Title: PA14_13170, Probable metal transporting P-type ATPase in Pseudomonas aeruginosa

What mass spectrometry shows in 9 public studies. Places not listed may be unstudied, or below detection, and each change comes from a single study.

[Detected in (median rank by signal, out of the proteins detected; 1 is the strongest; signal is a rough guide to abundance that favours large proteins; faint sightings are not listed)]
- cultured cells [no. 810 of 2600 (7 studies, 430 to 1600)]

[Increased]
- Pseudomonas aeruginosa PA14 liquid cultures | 10 h vs 1 h of growth | 1.7-fold (n=4)

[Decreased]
- Pseudomonas aeruginosa PA14 cultures | SsoPox W263I lactonase vs inactive SsoPox 5A8 | 7.6-fold (n=4)
- Pseudomonas aeruginosa PA14 cultures | GcL lactonase vs inactive SsoPox 5A8 | 9.1-fold (n=4)
- Pseudomonas aeruginosa PA14 cultures | SsoPox W263I plus GcL lactonases vs inactive SsoPox 5A8 | 8-fold (n=4)
- Pseudomonas aeruginosa PA14 liquid cultures | 3 h vs 1 h of growth | 1.8-fold (n=4)